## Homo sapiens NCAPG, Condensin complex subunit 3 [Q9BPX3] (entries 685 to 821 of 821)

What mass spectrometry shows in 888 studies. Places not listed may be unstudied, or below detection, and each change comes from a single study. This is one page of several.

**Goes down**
* human NGN3-inducible iPSC-derived neurons (NGN3m line) differentiated in culture | day 5 vs day 3 of doxycycline-induced NGN3 differentiation | 1.9× (n=3)
* human Ff-I01 iPSCs differentiated into hepatocyte-like cells in 2D culture | day 4 of differentiation vs day 0 iPSCs | 1.7× (n=2)
* human Ff-I01 iPSCs differentiated into hepatocyte-like cells in 2D culture | day 7 of differentiation vs day 0 iPSCs | 3.5× (n=3)
* human Ff-I01 iPSCs differentiated into hepatocyte-like cells in 2D culture | day 9 of differentiation vs day 0 iPSCs | 3.6× (n=3)
* human Ff-I01 iPSCs differentiated into hepatocyte-like cells in 2D culture | day 11 of differentiation vs day 0 iPSCs | 4.1× (n=3); this study has 3 more such comparisons
* human jejunal enteroids derived from adult stem cells | basal-out suspension culture vs Matrigel culture, both in differentiation medium for 6 days | 2.5× (n=4)
* human jejunal enteroids derived from adult stem cells | apical-out suspension culture vs Matrigel culture, both in differentiation medium for 6 days | 16× (n=4)
* human K562 cells with SNORD127 gene inactivated | PMA vs untreated, in SNORD127-inactivated cells | 1.9× (n=3)
* human K562 cells with SNORD98 gene inactivated | PMA vs untreated, in SNORD98-inactivated cells | 1.9× (n=4)
* human K562 cells with SNORD91A gene inactivated | PMA vs untreated, in SNORD91A-inactivated cells | 2.2× (n=4)
* iPSC-derived kidney organoids at day 20 of differentiation | hypoxia (1% O2, 48 h) vs normoxia at day 20 | 1.5× (n=4)
* immortalized human KM155C25 skeletal muscle satellite cells | differentiation day 1 (24 h) vs proliferating myoblasts (day -1) | 1.6× (n=3)
* immortalized human KM155C25 skeletal muscle satellite cells | differentiation day 2 (48 h) vs proliferating myoblasts (day -1) | 2.3× (n=3)
* immortalized human KM155C25 skeletal muscle satellite cells | differentiation day 3 (72 h) vs proliferating myoblasts (day -1) | 3× (n=3)
* immortalized human KM155C25 skeletal muscle satellite cells | differentiation day 4 (96 h) vs proliferating myoblasts (day -1) | 3.5× (n=3)
* human LNCaP cells grown in charcoal-stripped serum medium | 10 nM R1881 vs ethanol vehicle | 5.5× (n=3)
* human LUHMES cells differentiated towards neurons in culture | day 15 of differentiation vs day 0, wild type | 5.6× (n=3)
* MM134 human lobular carcinoma cell xenograft tumours grown intraductally in mouse mammary glands | ovariectomy with vehicle vs intact mice with vehicle | 2.3× (n=5)
* human MCF7 breast cancer cells | STARD7 shRNA knockdown vs control shRNA | 1.6× (n=3)
* human MDA-MB-231 breast cancer cells | palbociclib (7 days) vs DMSO, in serum-containing medium | 2.8× (n=2)
* human MDA-MB-231 breast cancer cells | palbociclib (7 days) vs DMSO, serum-free medium for the last 24 h | 2.7× (n=3)
* serum-free culture medium of human MDA-MB-231 breast cancer cells | palbociclib (7 days) vs DMSO | 1.5× (n=3)
* Mel-167 circulating melanoma tumor cell line with doxycycline-inducible CTTN shRNA | doxycycline-induced CTTN knockdown vs uninduced | 1.8× (n=3)
* human MHH-ES-1 Ewing sarcoma cells with doxycycline-inducible EWSR1-FLI1 shRNA | doxycycline-induced EWSR1-FLI1 knockdown vs untreated | 1.8× (n=3)
* human MKL-1 Merkel cell carcinoma cells | TA shRNA knockdown vs wild type (10 days) | 1.5× (n=3)
* human MM.1S multiple myeloma cells | palbociclib (24 h) vs DMSO | 1.3× (n=2)
* human MM.1S multiple myeloma cells | E14 (1 µM, 18 h) vs DMSO | 1.6× (n=4)
* human MOLM-14 acute myeloid leukemia cells | crenolanib plus HPI-1 combination vs DMSO control | 1.3× (n=3)
* extracellular vesicles secreted by human MOLM-14 acute myeloid leukemia cells | 100 nM crenolanib vs DMSO control | 1.7× (n=3)
* extracellular vesicles secreted by human MOLM-14 acute myeloid leukemia cells | 10 nM crenolanib plus 50 nM HPI-1 vs DMSO control | 1.6× (n=3)
* human NB1 neuroblastoma cells | ALKAL2 with lorlatinib vs ALKAL2 alone, 24 h | 1.4× (n=2)
* human OMM2.5 uveal melanoma cells expressing Cas9 with a doxycycline-inducible CDS2 sgRNA | doxycycline-induced CDS2 knockout vs DMSO vehicle | 2.2× (n=3)
* human PANC-1 pancreatic cancer cells | RMC-7977 (168 h) vs DMSO | 1.7× (n=3)
* human pancreatic ductal adenocarcinoma cells | sotorasib (5 days) vs DMSO | 1.7× (n=3)
* pancreatic cells differentiated in vitro from human embryonic stem cell line HUES8 | day 59 duct-like organoids vs day 13 pancreatic progenitors | 2.1× (n=3)
* human PaTu-8902 pancreatic cancer cells | 5 uM brequinar (24 h) vs DMSO | 1.5× (n=3)
* human PaTu-8902 pancreatic cancer cells | 500 nM brequinar (7 days) vs DMSO | 1.9× (n=3)
* human PaTu-8902 pancreatic cancer cells | 5 uM brequinar (7 days) vs DMSO | 2.3× (n=3)
* orthotopic tumours from human VCaP prostate cancer cells grown in the prostate of male nude mice | castration-resistant VCaP-CR vs hormone-naive VCaP tumours | 2.1× (n=3)
* human ReNcell neural stem cells differentiated into neurons | day 3 vs day 0 of neuronal induction, 2D culture | 2.7× (n=2)
* human ReNcell neural stem cells differentiated into neurons | day 8 vs day 0 of neuronal induction, 2D culture | 7× (n=2)
* human ReNcell neural stem cells differentiated into neurons | day 18 vs day 0 of neuronal induction, 2D culture | 4.3× (n=2)
* human ReNcell neural stem cells differentiated into neurons | day 3 vs day 0 of neuronal induction, 3D culture | 1.9× (n=2); this study has 2 more such comparisons
* human RPE1 cells arrested in G1 with palbociclib | palbociclib 6 days vs 2 days | 1.8× (n=3)
* human SH-SY5Y neuroblastoma cells | retinoic acid (7 days) vs vehicle | quantified only in vehicle 7 d (n=3)
* human SH-SY5Y neuroblastoma cells | differentiated vs undifferentiated, wild type | 1.9× (n=3)
* human SH-SY5Y neuroblastoma cells | FT671 vs DMSO, undifferentiated | 2.9× (n=3)
* human SH-SY5Y neuroblastoma cells | retinoic acid in 10% FBS for 6 days vs undifferentiated | 1.9× (n=3)
* human SH-SY5Y neuroblastoma cells | retinoic acid then retinoic acid plus TPA in 10% FBS for 6 days vs undifferentiated | 2.1× (n=3)
* human SH-SY5Y neuroblastoma cells | retinoic acid in 3% FBS for 6 days vs undifferentiated | 1.6× (n=3)
* human SH-SY5Y neuroblastoma cells | retinoic acid then retinoic acid plus TPA in 3% FBS for 6 days vs undifferentiated | 1.8× (n=3)
* human SH-SY5Y neuroblastoma cells | differentiation for 10 days vs undifferentiated, wild type | 12× (n=3)
* human SK-HEP-1 hepatocellular carcinoma cells | 3D culture vs 2D culture | 1.5× (n=4)
* human SW620 colorectal cancer cells | oxaliplatin vs untreated, both with OGT knockdown | 3.1× (n=3)
* in vitro stimulated primary human T cells | chronic vs acute stimulation at day 6 | 1.5× (n=3)
* intact dorsal forebrain-enriched telencephalic organoids grown from human H9 embryonic stem cells | day 60 vs day 40 | 1.3× (n=3)
* intact dorsal forebrain-enriched telencephalic organoids grown from human H9 embryonic stem cells | day 90 vs day 60 | 1.3× (n=3)
* culture supernatant of human THP-1 cells | TNF plus cycloheximide (24 h) vs before treatment | 1.7× (n=4)
* PMA-differentiated human THP-1 macrophages vs human THP-1 cells | PMA-differentiated M0 macrophages vs undifferentiated THP-1 monocytes | 1.7× (n=3)
* human U251 glioblastoma cells under continuous temozolomide treatment | temozolomide for 6 days vs untreated | 1.6× (n=5)
* human UM-Chor1 chordoma cells expressing Cas9 | TBXT-inhibiting DARPin D4 vs control DARPin E3_5, both with non-targeting sgRNA | 2.1× (n=3)
* human UM-Chor1 chordoma cells expressing Cas9 | TBXT-inhibiting DARPin D4 vs control DARPin E3_5, both with IGFBP3 knockout | 2.3× (n=3)
* human WaGa Merkel cell carcinoma cells | TA shRNA knockdown vs no knockdown, both with doxycycline for 9 days | 4.3× (n=3)
* human WaGa Merkel cell carcinoma cells | TA shRNA knockdown vs wild type (10 days) | 5.2× (n=3)
* human WI-38 fibroblast cells | aging vs control | 9.7×

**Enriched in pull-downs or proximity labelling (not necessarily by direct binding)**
* biotinylated DNA pull-downs from nuclear extracts of human glioblastoma stem cells | IQGAP3 promoter region 1 DNA pull-down vs control pull-down | 25× (n=2)
* biotinylated DNA pull-downs from nuclear extracts of human glioblastoma stem cells | IQGAP3 promoter region 2 DNA pull-down vs control pull-down | 39× (n=2)
* Sec61b pull-downs from human HEK293 cells | wild-type Sec61b pull-down with ER stress-inducing drug vs control pull-down | 3.2× (n=2)
* streptavidin pull-downs of probe-labelled HEK293 cell lysate | alkyne probe ABP816 pull-down vs DMSO | 2.3× (n=3)
* streptavidin pull-downs of probe-labelled HEK293 cell lysate | alkyne probe ABP865 pull-down vs DMSO | 2.2× (n=3)
* pull-downs from the cytoplasmic fraction of DSP-crosslinked human HEK293-F cells | anti-CCT3 IP vs mock IgG IP, cytoplasmic fraction | quantified only in cytoplasm CCT3 (n=4)
* human HEK293T cells, nucleus proximity-labeling samples | BmTyr with Cu labeling vs untransfected | quantified only in BmTyr Cu (n=3)
* pull-downs of SFB-tagged proteins from human HEK293T cells | SFB-FAM134B pull-down vs SFB-empty pull-down, both with non-targeting siRNA | 2.8× (n=3)
* streptavidin-bead pull-downs from human HEK293T cell lysate | nucleosome pull-down vs empty beads | quantified only in nucleosome (n=3)
* streptavidin-bead pull-downs from human HEK293T cell lysate | chromatosome (unmodified H1.2) pull-down vs empty beads | quantified only in chromatosome unmodified (n=3)
* KMT2A-rearranged B-cell precursor acute lymphoblastic leukemia patient-derived xenograft cells isolated from spleens of NSG mice | surface biotinylation pull-down vs non-biotinylated control | 4.2× (n=11)
* anti-GFP nanobody pull-downs from nuclear extracts of human U2OS cells | YFP-PML pull-down vs wild-type control pull-down, both untreated | quantified only in YFP-PML untreated (n=4)
* anti-GFP nanobody pull-downs from nuclear extracts of human U2OS cells | YFP-PML pull-down vs wild-type control pull-down, both treated with 1 uM arsenic for 2 h | quantified only in YFP-PML arsenic (n=4)
* immunoprecipitates from human U2OS cells | MCL1 pull-down vs control IgG, in control siRNA cells | quantified only in MCL1 IP, control siRNA (n=3)
* immunoprecipitates from human U2OS cells | MCL1 pull-down vs control IgG, in HUWE1 siRNA cells | quantified only in MCL1 IP, HUWE1 knockdown (n=3)

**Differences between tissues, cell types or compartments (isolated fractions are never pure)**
* Homo sapiens | cancer-associated fibroblasts vs cancer cell lines | 1.6× lower (n=3)
* Homo sapiens cultured cells | nucleus vs cytoplasm in mock-infected cells | 4.1× lower (n=4)
* Homo sapiens | fibroblasts vs iPSCs | 1.4× lower (n=3)
* Homo sapiens | foreskin fibroblasts vs H9 embryonic stem cells | 1.5× lower (n=3)
* Homo sapiens | foreskin fibroblasts vs HS980 embryonic stem cells | 1.3× lower (n=3)
* Homo sapiens | immortalized HCMEC/D3 cells vs primary HBMVEC | 2.1× higher (n=3)
* Homo sapiens HEK293F cells | nuclear fraction vs cytoplasmic fraction | 1.7× lower (n=4)
* human HEK293T cells expressing cleavable epitope-tagged REEP5 | microsomes vs cell lysate | 1.5× lower (n=3)
* human HEK293T cells expressing cleavable epitope-tagged SEC61b | microsomes vs cell lysate | 1.5× lower (n=3)
* Homo sapiens | HepG2 cells vs PH5CH hepatocytes | 3.4× lower (n=3)
* Homo sapiens | HLE cells vs PH5CH hepatocytes | 1.5× lower (n=3)
* Homo sapiens | HT-29 cells vs iPSCs | 1.4× lower (n=3)
* Homo sapiens | Huh-7 Lunet hepatoma cells vs HEK293 cells | 1.5× lower (n=4)
* Homo sapiens | HUVECs vs iPSCs | 6.2× lower (n=3)
* Homo sapiens | KURAMOCHI vs CAOV3 cells | 1.8× higher (n=6)
* Homo sapiens | low-density vs normal-density neutrophils, both from G-CSF-treated donors | 3.6× higher (n=6)
* Homo sapiens | MCF-7 vs HEK293 cells | 2.9× lower (n=3)
* Homo sapiens | hSYN1::dTomato+ neurons vs SOX2::EGFP+ progenitors at day 40 | 3.2× lower (n=3)
* Homo sapiens | hSYN1::dTomato+ neurons vs SOX2::EGFP+ progenitors at day 60 | 2.6× lower (n=3)
* Homo sapiens | hSYN1::dTomato+ neurons vs SOX2::EGFP+ progenitors at day 90 | 2.7× lower (n=3)
* Homo sapiens | hSYN1::dTomato+ neurons vs SOX2::EGFP+ progenitors at day 120 | 3.4× lower (n=3)

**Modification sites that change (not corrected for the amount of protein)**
* K1001 acetylation (Q9BPX3): human HAP1 cells | HDAC3 knockout with catalytically inactive HDAC3 vs wild type | 1.5× lower (n=3)
* K11 ubiquitylation (diGly) (Q9BPX3): human SH-SY5Y neuroblastoma cells | FT385 (USP30 inhibitor) vs no inhibitor, both with antimycin A/oligomycin A | 9.8× higher (n=2)
* S1015 phosphorylation (Q9BPX3): human Jurkat T cells | activation for 18 h vs unstimulated | 1.7× lower (n=3)
* S1015 phosphorylation (Q9BPX3): human OVCAR5 ovarian cancer cells | cisplatin for 24 h vs untreated, V5 control cells | 2.3× lower (n=4)
* S1015 phosphorylation (Q9BPX3): human RPE-1 retinal pigment epithelial cells | DYRK1A(WT)-SFB overexpression vs parental | 2.8× lower (n=4)
* S1015 phosphorylation (Q9BPX3): human RPE-1 retinal pigment epithelial cells | kinase-dead DYRK1A(K188R)-SFB vs wild-type DYRK1A-SFB overexpression | 2.7× higher (n=4)
* S390 phosphorylation (Q9BPX3): human BL-2 Burkitt lymphoma cells | 30 min anti-IgM stimulation vs unstimulated, both with DMSO solvent | 1.3× lower (n=2)
* S390 phosphorylation (Q9BPX3): human pancreatic ductal adenocarcinoma cells | copanlisib plus subasumstat (24 h) vs vehicle control (24 h) | 1.8× lower (n=3)
* S390 phosphorylation (Q9BPX3): human RPE1 epithelial cells | DYRK1B-SFB overexpression (doxycycline, 36 h) vs DYRK1B control line | 1.6× lower (n=2)
* S390 phosphorylation (Q9BPX3): human RPE-1 retinal pigment epithelial cells | DYRK1A(WT)-SFB overexpression vs parental | 4.1× lower (n=4)
* S390 phosphorylation (Q9BPX3): human RPE-1 retinal pigment epithelial cells | kinase-dead DYRK1A(K188R)-SFB vs wild-type DYRK1A-SFB overexpression | 5.5× higher (n=4)
* S674 phosphorylation (Q9BPX3): human NCI-H358 lung cancer cells | MRTX1257 (72 h) vs DMSO | 2.2× lower (n=4)
* S674 phosphorylation (Q9BPX3): human MCF-7 breast cancer cells | FGF4 (1 h) vs untreated | 2.5× lower (n=3)
* S674 phosphorylation (Q9BPX3): human PANC-1 pancreatic carcinoma cells | vvDD-IL2 vaccinia virus infection vs mock | 1.6× lower (n=4)
* S674 phosphorylation (Q9BPX3): human retinal pigment epithelial cells | USP7 inhibitor (2 h) vs untreated | 1.6× lower (n=3)
* S674 phosphorylation (Q9BPX3): human retinal pigment epithelial cells | USP7 inhibitor (4 h) vs untreated | 1.7× lower (n=2)
* S674 phosphorylation (Q9BPX3): human retinal pigment epithelial cells | okadaic acid vs untreated | 1.4× lower (n=3)
* S674 phosphorylation (Q9BPX3): human RPE1 epithelial cells | DYRK1B-SFB overexpression (doxycycline, 36 h) vs DYRK1B control line | 1.3× lower (n=2)
* S674 phosphorylation (Q9BPX3): human RPE-1 retinal pigment epithelial cells | kinase-dead DYRK1A(K188R)-SFB vs wild-type DYRK1A-SFB overexpression | 3.5× higher (n=4)
* S674 phosphorylation (Q9BPX3): differentiated human SGBS adipocytes at day 12 vs human SGBS preadipocytes | differentiated adipocytes (solvent) vs preadipocytes | 3.6× lower (n=4)
* S674 phosphorylation (Q9BPX3): human SW837 colorectal cancer cells | MRTX1257 (72 h) vs DMSO | 2.3× lower (n=4)
* S818 phosphorylation (Q9BPX3): human HepG2 cells | 10% serum (10 min) vs untreated | 8.7× higher (n=4)
* S944 phosphorylation (Q9BPX3): human SW-480 colorectal adenocarcinoma cells | LB-100 (4 µM, 12 h) vs untreated | 3.3× higher (n=4)
* S973 phosphorylation (Q9BPX3): human PANC-1 pancreatic carcinoma cells | vvDD-IL2 vaccinia virus infection vs mock | 1.4× lower (n=4)
* S973 and/or S975 phosphorylation (Q9BPX3): mononuclear cells from acute myeloid leukemia patient blood, snap-frozen | overnight delay vs direct processing, both snap-frozen | 2.8× lower (n=2)
* S973 and/or S975 phosphorylation (Q9BPX3): human retinal pigment epithelial cells | USP7 inhibitor (2 h) vs untreated | 1.7× lower (n=3)
* S973 and/or S975 phosphorylation (Q9BPX3): human retinal pigment epithelial cells | USP7 inhibitor (4 h) vs untreated | 1.7× lower (n=2)
* S973 and/or S975 phosphorylation (Q9BPX3): human retinal pigment epithelial cells | okadaic acid vs untreated | 1.3× lower (n=3)
* S973 and/or S975 phosphorylation (Q9BPX3): human RPE-1 retinal pigment epithelial cells | DYRK1A(WT)-SFB overexpression vs parental | 2.1× lower (n=4)
* S973 and/or S975 phosphorylation (Q9BPX3): human RPE-1 retinal pigment epithelial cells | kinase-dead DYRK1A(K188R)-SFB vs wild-type DYRK1A-SFB overexpression | 1.7× higher (n=4)
* S975 phosphorylation (Q9BPX3): human PANC-1 pancreatic carcinoma cells | vvDD-IL2 vaccinia virus infection vs mock | 1.4× lower (n=4)
* T397 phosphorylation (Q9BPX3): human BL-2 Burkitt lymphoma cells | 30 min anti-IgM stimulation vs unstimulated, both with DMSO solvent | 1.4× lower (n=2)
* T931 phosphorylation (Q9BPX3): human A549 cells | HBSS starvation (1 h) vs fed DMEM | 2.6× lower (n=6)
* T931 phosphorylation (Q9BPX3): human cardiac myocytes (HCM) in culture | 10% serum (10 min) vs untreated | 7.8× lower (n=4)
* T931 phosphorylation (Q9BPX3): human PANC-1 pancreatic carcinoma cells | vvDD-IL2 vaccinia virus infection vs mock | 1.4× lower (n=4)
* T931 phosphorylation (Q9BPX3): human SW-480 colorectal adenocarcinoma cells | LB-100 (4 µM, 12 h) vs untreated | 3.7× higher (n=4)